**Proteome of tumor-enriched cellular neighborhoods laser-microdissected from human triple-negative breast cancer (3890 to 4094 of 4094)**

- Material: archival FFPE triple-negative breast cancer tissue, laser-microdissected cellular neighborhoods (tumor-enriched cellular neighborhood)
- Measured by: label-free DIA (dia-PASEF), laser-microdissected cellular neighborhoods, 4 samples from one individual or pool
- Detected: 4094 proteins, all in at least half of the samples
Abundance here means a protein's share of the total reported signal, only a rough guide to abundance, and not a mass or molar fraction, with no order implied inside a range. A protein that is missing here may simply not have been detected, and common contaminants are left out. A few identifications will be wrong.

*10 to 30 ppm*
gene,accession,description
ADPGK,Q9BRR6,ADP-dependent glucokinase
ARHGEF17,Q96PE2,Rho guanine nucleotide exchange factor 17
ASF1A,Q9Y294,Histone chaperone ASF1A
ATP6V1B1,P15313,"V-type proton ATPase subunit B, kidney isoform"
IGKV4-1,P06312,Immunoglobulin kappa variable 4-1
LSM14B,Q9BX40,Protein LSM14 homolog B
LTN1,O94822,E3 ubiquitin-protein ligase listerin
NUP50,Q9UKX7,Nuclear pore complex protein Nup50
PPM1L,Q5SGD2,Protein phosphatase 1L
TGOLN2,O43493,Trans-Golgi network integral membrane protein 2
UHRF1,Q96T88,E3 ubiquitin-protein ligase UHRF1

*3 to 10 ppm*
gene,protein_id,protein
ABHD5,Q8WTS1,1-acylglycerol-3-phosphate O-acyltransferase ABHD5
ADGRE5,P48960,Adhesion G protein-coupled receptor E5
ALDOC,P09972,Fructose-bisphosphate aldolase C
AMPH,P49418,Amphiphysin
ANK1,P16157,Ankyrin-1
AP5B1,Q2VPB7,AP-5 complex subunit beta-1
APOBEC3B,Q9UH17,DNA dC->dU-editing enzyme APOBEC-3B
ARHGAP25,P42331,Rho GTPase-activating protein 25
ARHGEF10L,Q9HCE6,Rho guanine nucleotide exchange factor 10-like protein
ARIH2,O95376,E3 ubiquitin-protein ligase ARIH2
ASCC1,Q8N9N2,Activating signal cointegrator 1 complex subunit 1
ATG7,O95352,Ubiquitin-like modifier-activating enzyme ATG7
BABAM2,Q9NXR7,BRISC and BRCA1-A complex member 2
BIN2,Q9UBW5,Bridging integrator 2
CA3,P07451,Carbonic anhydrase 3
CAMP,P49913,Cathelicidin antimicrobial peptide
CASP6,P55212,Caspase-6
CD63,P08962,CD63 antigen
CDC123,O75794,Translation initiation factor eIF2 assembly protein
CDK2AP1,O14519,Cyclin-dependent kinase 2-associated protein 1
CDKN2AIPNL,Q96HQ2,CDKN2AIP N-terminal-like protein
CEACAM6,P40199,Cell adhesion molecule CEACAM6
CELSR2,Q9HCU4,Cadherin EGF LAG seven-pass G-type receptor 2
CHAF1B,Q13112,Chromatin assembly factor 1 subunit B
CHMP7,Q8WUX9,Charged multivesicular body protein 7
CNPY4,Q8N129,Protein canopy homolog 4
COBLL1,Q53SF7,Cordon-bleu protein-like 1
COL21A1,Q96P44,Collagen alpha-1(XXI) chain
CPN2,P22792,Carboxypeptidase N subunit 2
CPS1,P31327,"Carbamoyl-phosphate synthase [ammonia], mitochondrial"
CPVL,Q9H3G5,Probable serine carboxypeptidase CPVL
CYFIP2,Q96F07,Cytoplasmic FMR1-interacting protein 2
DCTPP1,Q9H773,dCTP pyrophosphatase 1
DENND4B,O75064,DENN domain-containing protein 4B
DGKA,P23743,Diacylglycerol kinase alpha
DHX35,Q9H5Z1,Probable ATP-dependent RNA helicase DHX35
DIS3L2,Q8IYB7,DIS3-like exonuclease 2
DNAAF5,Q86Y56,Dynein axonemal assembly factor 5
DOK2,O60496,Docking protein 2
DPH2,Q9BQC3,2-(3-amino-3-carboxypropyl)histidine synthase subunit 2
DYSF,O75923,Dysferlin
ECT2,Q9H8V3,Protein ECT2
EHBP1,Q8NDI1,EH domain-binding protein 1
EHD2,Q9NZN4,EH domain-containing protein 2
ELF1,P32519,ETS-related transcription factor Elf-1
ELN,P15502,Elastin
ENTPD1,P49961,Ectonucleoside triphosphate diphosphohydrolase 1
EYA3,Q99504,Protein phosphatase EYA3
F5,P12259,Coagulation factor V
FAM210B,Q96KR6,"Protein FAM210B, mitochondrial"
FARS2,O95363,"Phenylalanine--tRNA ligase, mitochondrial"
FBXO7,Q9Y3I1,F-box only protein 7
FCGRT,P55899,IgG receptor FcRn large subunit p51
FGGY,Q96C11,FGGY carbohydrate kinase domain-containing protein
FHL1,Q13642,Four and a half LIM domains protein 1
FRK,P42685,Tyrosine-protein kinase FRK
FUCA1,P04066,Tissue alpha-L-fucosidase
GBP6,Q6ZN66,Guanylate-binding protein 6
GCAT,O75600,"2-amino-3-ketobutyrate coenzyme A ligase, mitochondrial"
GMIP,Q9P107,GEM-interacting protein
GP1BA,P07359,Platelet glycoprotein Ib alpha chain
GPRIN3,Q6ZVF9,G protein-regulated inducer of neurite outgrowth 3
GTF2H1,P32780,General transcription factor IIH subunit 1
HACE1,Q8IYU2,E3 ubiquitin-protein ligase HACE1
HAUS5,O94927,HAUS augmin-like complex subunit 5
HDAC3,O15379,Histone deacetylase 3
HIP1R,O75146,Huntingtin-interacting protein 1-related protein
HMGN5,P82970,High mobility group nucleosome-binding domain-containing protein 5
HMOX1,P09601,Heme oxygenase 1
HSD17B11,Q8NBQ5,Estradiol 17-beta-dehydrogenase 11
HSPBAP1,Q96EW2,HSPB1-associated protein 1
IFT140,Q96RY7,Intraflagellar transport protein 140 homolog
IGHA2,P01877,Immunoglobulin heavy constant alpha 2
IGLV1-51,P01701,Immunoglobulin lambda variable 1-51
IGSF3,O75054,Immunoglobulin superfamily member 3
IL4I1,Q96RQ9,L-amino-acid oxidase
INTS5,Q6P9B9,Integrator complex subunit 5
IQGAP2,Q13576,Ras GTPase-activating-like protein IQGAP2
ISG20L2,Q9H9L3,Interferon-stimulated 20 kDa exonuclease-like 2
ITGA5,P08648,Integrin alpha-5
ITGAX,P20702,Integrin alpha-X
IVL,P07476,Involucrin
JMJD7,P0C870,Bifunctional peptidase and (3S)-lysyl hydroxylase JMJD7
KDM3A,Q9Y4C1,Lysine-specific demethylase 3A
KIF11,P52732,Kinesin-like protein KIF11
KIF23,Q02241,Kinesin-like protein KIF23
KIF2C,Q99661,Kinesin-like protein KIF2C
KIFC3,Q9BVG8,Kinesin-like protein KIFC3
LARP4,Q71RC2,La-related protein 4
LCP2,Q13094,Lymphocyte cytosolic protein 2
LRRC15,Q8TF66,Leucine-rich repeat-containing protein 15
LYSMD2,Q8IV50,LysM and putative peptidoglycan-binding domain-containing protein 2
MAN2A1,Q16706,Alpha-mannosidase 2
MFN1,Q8IWA4,Mitofusin-1
MPP1,Q00013,55 kDa erythrocyte membrane protein
MRC2,Q9UBG0,C-type mannose receptor 2
MRPL14,Q6P1L8,Large ribosomal subunit protein uL14m
MRPS18A,Q9NVS2,Large ribosomal subunit protein mL66
MTMR14,Q8NCE2,"Phosphatidylinositol-3,5-bisphosphate 3-phosphatase MTMR14"
MUC5B,Q9HC84,Mucin-5B
MYLK,Q15746,"Myosin light chain kinase, smooth muscle"
MYO1E,Q12965,Unconventional myosin-Ie
MYO9B,Q13459,Unconventional myosin-IXb
NAALADL2,Q58DX5,Inactive N-acetylated-alpha-linked acidic dipeptidase-like protein 2
NDUFS8,O00217,"NADH dehydrogenase [ubiquinone] iron-sulfur protein 8, mitochondrial"
NEU2,Q9Y3R4,Sialidase-2
NF1,P21359,Neurofibromin
NFATC1,O95644,"Nuclear factor of activated T-cells, cytoplasmic 1"
OSBPL2,Q9H1P3,Oxysterol-binding protein-related protein 2
OXNAD1,Q96HP4,Oxidoreductase NAD-binding domain-containing protein 1
OXR1,Q8N573,Oxidation resistance protein 1
PALM,O75781,Paralemmin-1
PBX1,P40424,Pre-B-cell leukemia transcription factor 1
PCOLCE,Q15113,Procollagen C-endopeptidase enhancer 1
PIK3C2B,O00750,Phosphatidylinositol 4-phosphate 3-kinase C2 domain-containing subunit beta
POLI,Q9UNA4,DNA polymerase iota
POU2F1,P14859,"POU domain, class 2, transcription factor 1"
PPBP,P02775,Platelet basic protein
PRF1,P14222,Perforin-1
PRKAR1B,P31321,cAMP-dependent protein kinase type I-beta regulatory subunit
PRORP,O15091,Mitochondrial ribonuclease P catalytic subunit
PRPF18,Q99633,Pre-mRNA-splicing factor 18
PRTN3,P24158,Myeloblastin
PSAPL1,Q6NUJ1,Proactivator polypeptide-like 1
PSEN1,P49768,Presenilin-1
PTPRE,P23469,Receptor-type tyrosine-protein phosphatase epsilon
PXK,Q7Z7A4,PX domain-containing protein kinase-like protein
RAB22A,Q9UL26,Ras-related protein Rab-22A
RABEP1,Q15276,Rab GTPase-binding effector protein 1
RAD9A,Q99638,Cell cycle checkpoint control protein RAD9A
RALGAPA2,Q2PPJ7,Ral GTPase-activating protein subunit alpha-2
RASA1,P20936,Ras GTPase-activating protein 1
RBM15B,Q8NDT2,Putative RNA-binding protein 15B
RFTN1,Q14699,Raftlin
SARS2,Q9NP81,"Serine--tRNA ligase, mitochondrial"
SCYL3,Q8IZE3,Protein-associating with the carboxyl-terminal domain of ezrin
SEC11C,Q9BY50,Signal peptidase complex catalytic subunit SEC11C
SERPINA7,P05543,Thyroxine-binding globulin
SERPINB10,P48595,Serpin B10
SERPINB2,P05120,Plasminogen activator inhibitor 2
SETD1A,O15047,Histone-lysine N-methyltransferase SETD1A
SLC12A2,P55011,Solute carrier family 12 member 2
SLC25A40,Q8TBP6,Mitochondrial glutathione transporter SLC25A40
SOAT1,P35610,Sterol O-acyltransferase 1
SPHK1,Q9NYA1,Sphingosine kinase 1
SPTB,P11277,"Spectrin beta chain, erythrocytic"
STX11,O75558,Syntaxin-11
STXBP5,Q5T5C0,Syntaxin-binding protein 5
SURF1,Q15526,Surfeit locus protein 1
TANC1,Q9C0D5,Protein TANC1
TANGO2,Q6ICL3,Transport and Golgi organization protein 2 homolog
TARBP1,Q13395,tRNA (guanosine(18)-2'-O)-methyltransferase TARBP1
TBC1D1,Q86TI0,TBC1 domain family member 1
TBC1D2B,Q9UPU7,TBC1 domain family member 2B
TBXAS1,P24557,Thromboxane-A synthase
TCF25,Q9BQ70,Ribosome quality control complex subunit TCF25
TERF2IP,Q9NYB0,Telomeric repeat-binding factor 2-interacting protein 1
TGFB1,P01137,Transforming growth factor beta-1 proprotein
TGFB1I1,O43294,Transforming growth factor beta-1-induced transcript 1 protein
TIGAR,Q9NQ88,"Fructose-2,6-bisphosphatase TIGAR"
TIMMDC1,Q9NPL8,"Complex I assembly factor TIMMDC1, mitochondrial"
TJP3,O95049,Tight junction protein ZO-3
TLN2,Q9Y4G6,Talin-2
TLR2,O60603,Toll-like receptor 2
TMEM147,Q9BVK8,BOS complex subunit TMEM147
TMEM165,Q9HC07,Putative divalent cation/proton antiporter TMEM165
TNPO2,O14787,Transportin-2
TRIM24,O15164,Transcription intermediary factor 1-alpha
USP28,Q96RU2,Ubiquitin carboxyl-terminal hydrolase 28
VASN,Q6EMK4,Vasorin
VIPAS39,Q9H9C1,Spermatogenesis-defective protein 39 homolog
VRK1,Q99986,Serine/threonine-protein kinase VRK1
YLPM1,P49750,YLP motif-containing protein 1
ZNF598,Q86UK7,E3 ubiquitin-protein ligase ZNF598
ZNF622,Q969S3,Cytoplasmic 60S subunit biogenesis factor ZNF622

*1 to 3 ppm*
gene,protein_id,protein
ANKRD22,Q5VYY1,Ankyrin repeat domain-containing protein 22
ANO6,Q4KMQ2,Anoctamin-6
ARHGAP30,Q7Z6I6,Rho GTPase-activating protein 30
BTK,Q06187,Tyrosine-protein kinase BTK
CARD18,P57730,Caspase recruitment domain-containing protein 18
CD36,P16671,Platelet glycoprotein 4
CPNE1,Q99829,Copine-1
FCGBP,Q9Y6R7,IgGFc-binding protein
GPC3,P51654,Glypican-3
GPSM3,Q9Y4H4,G-protein-signaling modulator 3
KCNAB2,Q13303,Voltage-gated potassium channel subunit beta-2
LOX,P28300,Protein-lysine 6-oxidase
MTARC1,Q5VT66,Mitochondrial amidoxime-reducing component 1
POMP,Q9Y244,Proteasome maturation protein
RAB31,Q13636,Ras-related protein Rab-31
SEPTIN1,Q8WYJ6,Septin-1
SNCA,P37840,Alpha-synuclein
TAF5,Q15542,Transcription initiation factor TFIID subunit 5
TAGLN,Q01995,Transgelin